VPS68 – Vacuolar protein sorting-associated protein 68, Saccharomyces cerevisiae

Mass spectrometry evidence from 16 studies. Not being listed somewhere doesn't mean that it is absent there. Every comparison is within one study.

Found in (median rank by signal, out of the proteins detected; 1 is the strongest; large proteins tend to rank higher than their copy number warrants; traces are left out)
  cultured cells	no. 2200 of 4000 (12 studies, middle half 1600 to 2400)

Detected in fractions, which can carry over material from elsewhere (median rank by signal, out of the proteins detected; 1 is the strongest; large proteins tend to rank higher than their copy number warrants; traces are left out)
  cultured cells, vacuolar membrane	no. 640 of 2600 (1 study)

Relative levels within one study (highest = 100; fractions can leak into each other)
  fractions of cultured cells: 24,000 g pellet 100, 12,000 g pellet 68, 6,000 g pellet 46, 78,000 g pellet 43, down to 3,000 g pellet 16

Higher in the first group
  vps1 deletion vs wild type — vacuoles isolated from Saccharomyces cerevisiae cells — 4.1-fold (n=3)

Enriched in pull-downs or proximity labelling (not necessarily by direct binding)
  Hsp78-GFP pull-down vs control pull-down — anti-GFP pull-downs from Saccharomyces cerevisiae cells grown in galactose medium — quantified only in WT Hsp78-GFP (n=4)